## Escherichia coli K-12 proteome 15 minutes after dilution of stationary-phase cells into fresh LB

Stationary-phase Escherichia coli K-12 (MG1655) from an overnight LB culture was diluted into fresh LB at 37 °C. Cells 15 minutes after dilution, still in lag phase, are compared with cells taken at the moment of dilution.

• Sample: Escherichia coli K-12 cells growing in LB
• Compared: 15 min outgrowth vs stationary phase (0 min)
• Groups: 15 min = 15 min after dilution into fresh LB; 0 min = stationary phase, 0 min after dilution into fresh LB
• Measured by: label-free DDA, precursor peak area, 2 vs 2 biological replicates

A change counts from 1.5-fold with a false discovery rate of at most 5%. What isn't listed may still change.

Of 1708 proteins tested, 6 were higher and 2 lower in “15 min” than in “0 min”.

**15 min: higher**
• rhlE ATP-dependent RNA helicase RhlE [P25888]: 42-fold, 2/2 agree, q=0.007
• deaD ATP-dependent RNA helicase DeaD [P0A9P6]: 30-fold, 2/2 agree, q=0.007
• cspA Cold shock protein CspA [P0A9X9]: 24-fold, 2/2 agree, q=0.007

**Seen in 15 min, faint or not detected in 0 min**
• cspB Cold shock-like protein CspB [P36995]: 2/2 replicates
• yafK Putative L,D-transpeptidase YafK [P0AA99]: 2/2 replicates
• ymcF Protein YmcF [P0DPC8]: 2/2 replicates

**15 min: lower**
• rpoS RNA polymerase sigma factor RpoS [P13445]: 3-fold, 2/2 agree, q=0.02

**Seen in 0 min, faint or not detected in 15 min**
• flgL Flagellar hook-associated protein 3 [P29744]: 2/2 replicates

Among the earliest responses are RNA-handling proteins: the cold shock proteins CspA and CspB and the DEAD-box RNA helicases DeaD and RhlE. CspA is known to be induced when stationary-phase cells are diluted into fresh medium. The stationary-phase sigma factor RpoS is already falling.